Pseudomonas aeruginosa hemD (Uroporphyrinogen-III synthase)

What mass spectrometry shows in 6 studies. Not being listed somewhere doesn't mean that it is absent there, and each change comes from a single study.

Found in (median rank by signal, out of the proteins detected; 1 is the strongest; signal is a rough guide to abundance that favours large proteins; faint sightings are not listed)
cultured cells: #2300 of 3900 (5 studies, 1200 to 2600)

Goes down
oxaborole-resistant mutant 5 vs wild type — Pseudomonas aeruginosa cultured in LB medium to early stationary phase — 1.8x (n=4)
oxaborole-resistant mutant 10 vs wild type — Pseudomonas aeruginosa cultured in LB medium to early stationary phase — 2.2x (n=4)
oxaborole-resistant mutant 11 vs wild type — Pseudomonas aeruginosa cultured in LB medium to early stationary phase — 1.6x (n=4)